**ELOVL6 Very long chain fatty acid elongase 6 in Homo sapiens [Q9H5J4]**

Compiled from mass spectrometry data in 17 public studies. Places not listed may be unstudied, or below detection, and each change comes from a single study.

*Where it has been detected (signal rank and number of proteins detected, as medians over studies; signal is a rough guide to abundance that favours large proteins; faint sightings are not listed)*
* IMR-90 cells — no. 2500 of 7500 (1 study)
* PSN1 cells — no. 4800 of 8900 (1 study)
* HAP1 cells — no. 4700 of 7100 (1 study)
* LNCaP cells — no. 5300 of 8800 (1 study)

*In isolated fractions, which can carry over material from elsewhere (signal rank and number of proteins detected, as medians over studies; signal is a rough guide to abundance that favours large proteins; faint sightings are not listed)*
* IMR-90 cells, soluble fraction — no. 2000 of 7100 (1 study)

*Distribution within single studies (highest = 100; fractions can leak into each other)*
* BT-549 cells 100, SK-BR-3 cells 66, HCC1569 cells 60, HCC1954 cells 51, down to HCC1187 cells 20
* MCF7 cells 100, HCC1419 cells 76, BT-20 cells 74, SUM149PT cells 55, down to MDA-MB-157 cells 27
* SEM cells 100, 697 cells 50, TANOUE cells 42, RCH-ACV cells 40, down to COG-LL-355h cells 5

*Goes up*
* adipocytes differentiated in culture from stromal vascular fraction cells of human subcutaneous adipose tissue; rosiglitazone vs solvent control: quantified only in rosiglitazone (n=7)
* proliferative early-passage human IMR90 lung fibroblasts; serum starvation (0.01% FBS, 1 day) vs complete medium: 3.3x (n=3)
* human IMR90 lung fibroblasts; replicative senescent vs proliferative cells: 1.8x (n=4)
* lysosomes isolated by Lyso-IP from human K562 CRISPRi cells (total lysosomal extract); ATP6V1E1 knockdown vs non-targeting control: 1.5x (n=3)
* human MCF7 breast cancer cells; long-term estrogen-deprived (LTED) cells in their own estrogen-free medium vs parental cells in normal medium: 4.2x (n=3)
* human SW1222 colorectal cancer cells; hypoxia vs normoxia, both at pH 7.4: quantified only in hypoxia pH 7.4 (n=3)

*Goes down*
* migrasomes purified from human 786-O renal carcinoma cells; ITM2B knockdown vs control: 1.9x (n=3)
* human A431 epidermoid carcinoma cells; gefitinib (48 h) vs untreated, both with control siRNA: 1.5x (n=3)
* embryoid bodies differentiated from human H9 embryonic stem cells vs human H9 embryonic stem cells; embryoid body differentiation vs undifferentiated stem cells: 1.6x (n=3)
* patient-derived GNS166 glioma stem cells cultured as adherent neural stem cell cultures; 5 µM FRB56 vs untreated: 1.7x (n=4)
* H9 human embryonic stem cells differentiating into induced neurons by NGN2 induction; day 4 vs day 0 of neuronal differentiation: 1.4x (n=2)
* H9 human embryonic stem cells differentiating into induced neurons by NGN2 induction; day 6 vs day 0 of neuronal differentiation: 1.4x (n=2)
* H9 human embryonic stem cells differentiating into induced neurons by NGN2 induction; day 10 vs day 0 of neuronal differentiation: 1.5x (n=2)
* H9 human embryonic stem cells differentiating into induced neurons by NGN2 induction; day 12 vs day 0 of neuronal differentiation: 1.4x (n=2)
* human H9 embryonic stem cell-derived induced neurons at day 12 of differentiation; FAM134C-GFP rescue vs double knockout without rescue: 1.9x (n=3)
* in vitro differentiated human SGBS adipocytes; 10 µM TBBPA vs DMSO (4 days): 5.4x (n=4)
* in vitro differentiated human SGBS adipocytes; 10 µM TBBPA vs DMSO (8 days): 9.7x (n=4)
* in vitro differentiated human SGBS adipocytes; 10 µM TBBPS vs DMSO (8 days): 1.8x (n=4)
* in vitro differentiated human SGBS adipocytes; 10 µM TCBPA vs DMSO (8 days): 6.6x (n=4)
* tissue-engineered human veins; reconditioning with whole blood vs decellularized: 1.7x (n=15)